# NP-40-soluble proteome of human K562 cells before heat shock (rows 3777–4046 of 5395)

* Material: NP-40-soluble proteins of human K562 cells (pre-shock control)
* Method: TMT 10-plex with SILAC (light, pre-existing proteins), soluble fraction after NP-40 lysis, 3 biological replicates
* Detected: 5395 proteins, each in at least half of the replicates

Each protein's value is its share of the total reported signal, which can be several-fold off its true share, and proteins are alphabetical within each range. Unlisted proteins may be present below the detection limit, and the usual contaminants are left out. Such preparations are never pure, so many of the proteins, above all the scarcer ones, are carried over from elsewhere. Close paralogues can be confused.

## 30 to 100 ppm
symbol	protein
ACBD6	Acyl-CoA-binding domain-containing protein 6
AGAP3	Arf-GAP with GTPase, ANK repeat and PH domain-containing protein 3
ALG10	Dol-P-Glc:Glc(2)Man(9)GlcNAc(2)-PP-Dol alpha-1,2-glucosyltransferase
ANP32E	Acidic leucine-rich nuclear phosphoprotein 32 family member E
ARHGAP4	Rho GTPase-activating protein 4
ARID3B	AT-rich interactive domain-containing protein 3B
ATP2C1	Calcium-transporting ATPase
BAP1	Ubiquitin carboxyl-terminal hydrolase BAP1
BID	BH3-interacting domain death agonist
C2CD2L	Phospholipid transfer protein C2CD2L
CACTIN	Splicing factor Cactin
CCDC167	Coiled-coil domain-containing protein 167
CCNH	Cyclin-H
CCNK	Cyclin-K
CD63	CD63 antigen
CEP350	Centrosome-associated protein 350
CFL2	Cofilin-2
CHMP6	Charged multivesicular body protein 6
CIAO3	Cytosolic iron-sulfur assembly component 3
COIL	Coilin
COX7C	Cytochrome c oxidase subunit 7C, mitochondrial
CPTP	Ceramide-1-phosphate transfer protein
CRPPA	D-ribitol-5-phosphate cytidylyltransferase
CTDSPL2	CTD small phosphatase-like protein 2
CYB5B	Cytochrome b5 type B
CYB5R4	Cytochrome b5 reductase 4
DEGS1	Sphingolipid delta(4)-desaturase DES1
DENND4B	DENN domain-containing protein 4B
DHRS7B	Dehydrogenase/reductase SDR family member 7B
DMXL1	DmX-like protein 1
DROSHA	Ribonuclease 3
DTD1	D-aminoacyl-tRNA deacylase 1
ESF1	ESF1 homolog
FBXO4	F-box only protein 4
FDX1	Adrenodoxin, mitochondrial
FKBP1A	Peptidyl-prolyl cis-trans isomerase
FKBP2	Peptidyl-prolyl cis-trans isomerase FKBP2
FTH1	Ferritin
FUNDC2	FUN14 domain-containing protein 2
HDGFRP3	Hepatoma-derived growth factor, related protein 3, isoform CRA_a
HIF1AN	Hypoxia-inducible factor 1-alpha inhibitor
HOXB9	Homeobox protein Hox-B9
HS2ST1	Heparan sulfate 2-O-sulfotransferase 1
KATNA1	Katanin p60 ATPase-containing subunit A1
KLHDC4	Kelch domain-containing protein 4
LAMB1	Laminin subunit beta-1
LAMTOR3	Ragulator complex protein LAMTOR3
LIAS	Lipoyl synthase, mitochondrial
LPCAT1	Lysophosphatidylcholine acyltransferase 1
LZTFL1	Leucine zipper transcription factor-like protein 1
MAEA	Macrophage erythroblast attacher
MAN1B1	alpha-1,2-Mannosidase
MAN2A1	Alpha-mannosidase 2
MAN2B1	Lysosomal alpha-mannosidase
MAP2K3	Dual specificity mitogen-activated protein kinase kinase 3
MAPDA	N6-Methyl-AMP deaminase
MAX	Protein max
MFSD10	Major facilitator superfamily domain-containing protein 10
MGST3	Glutathione S-transferase 3, mitochondrial
MINPP1	Multiple inositol polyphosphate phosphatase 1
MNAT1	CDK-activating kinase assembly factor MAT1
MRPL48	Large ribosomal subunit protein mL48
MTA3	Metastasis-associated protein MTA3
NCAPH2	Condensin-2 complex subunit H2
NF2	Merlin
NSMCE1	Non-structural maintenance of chromosomes element 1 homolog
NUBP1	Cytosolic Fe-S cluster assembly factor NUBP1
OSBPL6	Oxysterol-binding protein-related protein 6
PARL	Presenilin-associated rhomboid-like protein, mitochondrial
PCCA	Propionyl-CoA carboxylase alpha chain, mitochondrial
PDPK1	3-phosphoinositide-dependent protein kinase 1
PEX3	Peroxisomal biogenesis factor 3
PIGG	GPI ethanolamine phosphate transferase 2, catalytic subunit
POFUT1	GDP-fucose protein O-fucosyltransferase 1
POLR2G	DNA-directed RNA polymerase II subunit RPB7
PRKAR1B	cAMP-dependent protein kinase type I-beta regulatory subunit
PRKCQ	Protein kinase C theta type
PRKRA	Interferon-inducible double-stranded RNA-dependent protein kinase activator A
PRORP	Mitochondrial ribonuclease P catalytic subunit
PYM1	Partner of Y14 and mago
RAB4B	Ras-related protein Rab-4B
RALGAPB	Ral GTPase-activating protein subunit beta
RBM38	RNA-binding protein 38
RILP	Rab-interacting lysosomal protein
RNF220	E3 ubiquitin-protein ligase RNF220
RPA3	Replication protein A 14 kDa subunit
RREB1	Ras-responsive element-binding protein 1
SAMD1	Atherin
SENP1	Sentrin-specific protease 1
SEPT6	Septin 6, isoform CRA_b
SF3B4	Splicing factor 3B subunit 4
SFT2D3	Vesicle transport protein SFT2C
SLC30A9	Proton-coupled zinc antiporter SLC30A9, mitochondrial
SLX9	Ribosome biogenesis protein SLX9 homolog
SPDL1	Protein Spindly
SRA1	Steroid receptor RNA activator 1
STARD3NL	MLN64 N-terminal domain homolog
SUMF2	Sulfatase-modifying factor 2
SURF1	Surfeit locus protein 1
SYVN1	E3 ubiquitin-protein ligase synoviolin
TAPT1	Transmembrane anterior posterior transformation protein 1 homolog
TDRD7	Tudor domain-containing protein 7
TEX2	Testis-expressed sequence 2 protein
TMSB10	Thymosin beta-10
TRIM56	E3 ubiquitin-protein ligase TRIM56
TRMT112	Multifunctional methyltransferase subunit TRM112-like protein
TSC2	Tuberin
TSEN54	tRNA-splicing endonuclease subunit Sen54
TUBGCP3	Gamma-tubulin complex component 3
UCKL1	Uridine-cytidine kinase-like 1
UVRAG	UV radiation resistance-associated gene protein
VPS13A	Intermembrane lipid transfer protein VPS13A
VTI1B	Vesicle transport through interaction with t-SNAREs homolog 1B
VWA8	von Willebrand factor A domain-containing protein 8
WDR73	Integrator complex assembly factor WDR73

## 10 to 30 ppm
symbol	description
AAK1	AP2-associated protein kinase 1
ACOT8	Acyl-coenzyme A thioesterase 8
ADAT3	Probable inactive tRNA-specific adenosine deaminase-like protein 3
ALG13	Putative bifunctional UDP-N-acetylglucosamine transferase and deubiquitinase ALG13
APOL2	Apolipoprotein L2
APTX	Aprataxin
ARID1B	AT-rich interactive domain-containing protein 1B
ARIH2	E3 ubiquitin-protein ligase ARIH2
ASXL1	Additional sex combs like 1 (Drosophila), isoform CRA_d
ATF7IP	Activating transcription factor 7-interacting protein 1
ATG4C	Cysteine protease ATG4C
ATP6V1F	V-type proton ATPase subunit F
BLOC1S3	Biogenesis of lysosome-related organelles complex 1 subunit 3
BORCS6	BLOC-1-related complex subunit 6
BPGM	Bisphosphoglycerate mutase
BRD3	Bromodomain-containing protein 3
BRIX1	Ribosome biogenesis protein BRX1 homolog
C19ORF53	Leydig cell tumor 10 kDa protein homolog
CCDC117	Coiled-coil domain-containing protein 117
CCDC53	WASH complex subunit CCDC53
CCNL2	Cyclin-L2
CCNY	Cyclin-Y
CD53	Leukocyte surface antigen CD53
CDC42BPB	Serine/threonine-protein kinase MRCK beta
CDC7	Cell division cycle 7-related protein kinase
CLPTM1L	Cisplatin resistance related protein CRR9p, isoform CRA_c
COG2	Conserved oligomeric Golgi complex subunit 2
COPS7A	COP9 signalosome complex subunit 7a
COQ8A	Atypical kinase COQ8A, mitochondrial
CUTC	Copper homeostasis protein cutC homolog
DCAF6	DDB1- and CUL4-associated factor 6
DHRS3	Short-chain dehydrogenase/reductase 3
DLG3	Discs, large homolog 3 (Neuroendocrine-dlg, Drosophila), isoform CRA_b
DMAC2L	ATP synthase subunit s, mitochondrial
DNM1	Dynamin-1
DPCD	Protein DPCD
DPM3	Dolichol-phosphate mannosyltransferase subunit 3
E9PAM4	Phosphatidylinositol 4-kinase type 2
E9PSI1	Transmembrane 9 superfamily member
EDEM3	ER degradation-enhancing alpha-mannosidase-like protein 3
ELMO2	Engulfment and cell motility protein 2
ELMOD2	ELMO domain-containing protein 2
ENGASE	Cytosolic endo-beta-N-acetylglucosaminidase
ERC1	ELKS/Rab6-interacting/CAST family member 1
ERH	Enhancer of rudimentary homolog
FAM76A	Protein FAM76A
FAM76B	Protein FAM76B
FBXL18	F-box/LRR-repeat protein 18
GAB2	GRB2-associated-binding protein 2
GALNT1	Polypeptide N-acetylgalactosaminyltransferase 1
GAN	Gigaxonin
GINS3	DNA replication complex GINS protein PSF3
GINS4	DNA replication complex GINS protein SLD5
GTPBP6	Putative GTP-binding protein 6
HCG_2043426	HCG2043426, isoform CRA_b
HINT2	Adenosine 5'-monophosphoramidase HINT2
ICMT	Protein-S-isoprenylcysteine O-methyltransferase
LCP2	Lymphocyte cytosolic protein 2
LMBRD1	Lysosomal cobalamin transport escort protein LMBD1
LRRC8A	Volume-regulated anion channel subunit LRRC8A
MARCH6	E3 ubiquitin-protein ligase MARCH6
MARCHF5	E3 ubiquitin-protein ligase MARCHF5
MCM3AP	Germinal-center associated nuclear protein
MED24	Mediator of RNA polymerase II transcription subunit 24
MED25	Mediator of RNA polymerase II transcription subunit 25
MED27	Mediator of RNA polymerase II transcription subunit 27
METTL16	RNA N(6)-adenosine-methyltransferase METTL16
MIOS	GATOR2 complex protein MIOS
MMTAG2	Multiple myeloma tumor-associated protein 2
MORF4L2	Mortality factor 4-like protein 2
MRPL13	39S ribosomal protein L13, mitochondrial
MRPL23	39S ribosomal protein L23, mitochondrial
MRPL53	Large ribosomal subunit protein mL53
MRPS12	Small ribosomal subunit protein uS12m
MTA1	Metastasis-associated protein MTA1
MTHFS	5-formyltetrahydrofolate cyclo-ligase
MTM1	Myotubularin
MTMR2	Myotubularin-related protein 2
MTMR6	Phosphatidylinositol-3,5-bisphosphate 3-phosphatase MTMR6
MUL1	Mitochondrial ubiquitin ligase activator of NFKB 1
NAA20	N-alpha-acetyltransferase 20
NCOA7	Nuclear receptor coactivator 7
NDUFAB1	Acyl carrier protein
NENF	Neudesin
NFXL1	NF-X1-type zinc finger protein NFXL1
NMT2	Glycylpeptide N-tetradecanoyltransferase 2
NUDT16L1	Protein syndesmos
NUMBL	Numb-like protein
OTUD7B	OTU domain-containing protein 7B
PACSIN3	Protein kinase C and casein kinase substrate in neurons protein 3
PAGE1	P antigen family member 1
PBX2	Pre-B-cell leukemia transcription factor 2
PCCB	Propionyl-CoA carboxylase beta chain, mitochondrial
PDF	Peptide deformylase, mitochondrial
PHC2	Polyhomeotic-like protein 2
PHF23	PHD finger protein 23
PPP2R2D	Serine/threonine-protein phosphatase 2A 55 kDa regulatory subunit B delta isoform
PPP3CC	Serine/threonine-protein phosphatase 2B catalytic subunit gamma isoform
PRCC	Proline-rich protein PRCC
PRPS2	Ribose-phosphate pyrophosphokinase 2
PTDSS1	Phosphatidylserine synthase 1
PTGFRN	Prostaglandin F2 receptor negative regulator
PTPMT1	Phosphatidylglycerophosphatase and protein-tyrosine phosphatase 1
PXK	PX domain-containing protein kinase-like protein
QTRT1	Queuine tRNA-ribosyltransferase catalytic subunit 1
RFC1	Replication factor C subunit 1
RIPK2	Receptor-interacting serine/threonine-protein kinase 2
RNF138	E3 ubiquitin-protein ligase RNF138
RPUSD1	RNA pseudouridylate synthase domain-containing protein 1
SAP30	Histone deacetylase complex subunit SAP30
SCAF1	Splicing factor, arginine/serine-rich 19
SCARB1	SCARB1 protein
SETX	Probable helicase senataxin
SKA3	Spindle and kinetochore-associated protein 3
SLC12A9	Solute carrier family 12 member 9
SLC25A25	Mitochondrial adenyl nucleotide antiporter SLC25A25
SLC39A10	Zinc transporter ZIP10
SNIP1	Smad nuclear-interacting protein 1
SPAG7	Sperm-associated antigen 7
SSNA1	Microtubule nucleation factor SSNA1
STEAP3	Metalloreductase STEAP3
TAF2	Transcription initiation factor TFIID subunit 2
TAF5	Transcription initiation factor TFIID subunit 5
TAF6L	TAF6-like RNA polymerase II p300/CBP-associated factor-associated factor 65 kDa subunit 6L
TANK	TRAF family member-associated NF-kappa-B activator
TARBP2	RISC-loading complex subunit TARBP2
TATDN3	Putative deoxyribonuclease TATDN3
TBC1D9B	TBC1 domain family member 9B
TLN2	Talin-2
TMEM30A	Cell cycle control protein 50A
TNFAIP8	Tumor necrosis factor alpha-induced protein 8
TNRC6B	Trinucleotide repeat-containing gene 6B protein
TOM1	Target of Myb1 membrane trafficking protein
TOR1A	Torsin-1A
TRABD	TraB domain-containing protein
TRAF4	TNF receptor-associated factor 4
TRMU	Mitochondrial tRNA-specific 2-thiouridylase 1
TRUB1	Pseudouridylate synthase TRUB1
TSSC1	Protein TSSC1
TTC17	Tetratricopeptide repeat protein 17
TWF1	Twinfilin-1
UBE2F	Protein UBE2F-SCLY
UBE2R2	Ubiquitin-conjugating enzyme E2 R2
UBN2	Ubinuclein-2
UBQLN4	Ubiquilin-4
UTRN	Utrophin
UXT	Protein UXT
VPS13D	Vacuolar protein sorting-associated protein 13D
WDSUB1	WD repeat, SAM and U-box domain-containing protein 1
XPR1	Solute carrier family 53 member 1
YTHDC2	3'-5' RNA helicase YTHDC2
ZFAND2B	AN1-type zinc finger protein 2B
ZFPM1	Zinc finger protein ZFPM1
ZNF318	Zinc finger protein 318
ZZEF1	Zinc finger ZZ-type and EF-hand domain-containing protein 1